PC-esterase domain-containing protein 1B (Pced1b) in Mus musculus [Q8BGX1]

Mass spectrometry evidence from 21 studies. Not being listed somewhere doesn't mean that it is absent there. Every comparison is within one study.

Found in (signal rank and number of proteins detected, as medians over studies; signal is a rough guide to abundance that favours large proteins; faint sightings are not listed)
  astrocytes; #1900 of 6200 (1 study)
  B cells; #3200 of 7500 (1 study)
  naive CD4+ T cells; #2500 of 4200 (2 studies, 2400 to 2700)
  T-cell blasts; #2600 of 4100 (1 study)
  hepatoma cells; #3900 of 8600 (1 study)
  lymph node T cells; #4500 of 7000 (1 study)
  CD4+ T cells; #4700 of 7100 (3 studies, 3400 to 5100)
  CD8+ T cells; #5000 of 7500 (2 studies, 4600 to 5300)
  embryonic stem cells; #5000 of 7200 (1 study)
  kidney glomerulus; #5800 of 8800 (1 study)

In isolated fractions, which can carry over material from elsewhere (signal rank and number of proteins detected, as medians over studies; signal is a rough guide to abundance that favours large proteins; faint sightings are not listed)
  embryonic stem cells, chromatin; #1800 of 7900 (1 study)

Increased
  anti-CD40 + IL-4 (40 h) vs naive — B cells purified from lymph nodes of adult C57BL/6 mice — 2x (n=3)
  zygotene vs leptotene spermatocytes — sorted male germ cells from mouse testis — 1.6x (n=3)

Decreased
  activated vs naive — primary B cells from mouse lymph nodes — 1.8x (n=3)
  Dot1l knockout vs wild type — mouse CD8 T cells activated and expanded in culture for 8 days — 1.5x (n=4)
  72 h of epiblast-like cell induction vs untreated — mouse embryonic stem cells (E14TG2a) differentiated towards epiblast-like cells — 2x (n=4)
  early pachytene vs zygotene spermatocytes — sorted male germ cells from mouse testis — 5.6x (n=3)

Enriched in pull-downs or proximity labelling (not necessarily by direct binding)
  anti-TPR IP vs control rabbit serum IP — immunoprecipitates from wild-type E16.5 foetal testes of mice — quantified only in TPR IP (n=3)

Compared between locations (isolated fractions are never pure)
  lung vs liver — Mus musculus membranes — 7.5x lower (n=3)